## Upf3a UPF3 regulator of nonsense transcripts homolog A (Yeast), Mus musculus [Q3ULJ3]

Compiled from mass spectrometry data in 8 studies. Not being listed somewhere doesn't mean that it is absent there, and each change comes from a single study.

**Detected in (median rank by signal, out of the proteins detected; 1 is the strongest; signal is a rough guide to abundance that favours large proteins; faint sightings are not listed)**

- testis [#3800 of 7200 (2 studies, 3200 to 4400)]
- NIH-3T3 cells [#4100 of 6800 (1 study)]
- fibroblasts [#5400 of 7900 (1 study)]

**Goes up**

- Ndufs4 knockout vs non-targeting control, in allograft tumors of mouse melanoma cells grown in C57BL/6 mice: 2.7× (n=4)

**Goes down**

- TLR9 ligand added vs none, in Rock1 knockout B cells stimulated with anti-IgM and anti-CD40, in splenic CD23+ B cells from mice, purified and stimulated in vitro: 1.3× (n=4)
- anti-IgM (40 h) vs naive, in B cells purified from lymph nodes of adult C57BL/6 mice: 2.8× (n=3)
- anti-IgM + anti-CD40 (40 h) vs naive, in B cells purified from lymph nodes of adult C57BL/6 mice: 7× (n=3)
- anti-IgM + anti-CD40 + IL-4 (40 h) vs naive, in B cells purified from lymph nodes of adult C57BL/6 mice: 2.9× (n=3)
- postnatal day 10 vs day 5, in oocytes isolated from mouse ovaries: 5.3× (n=6)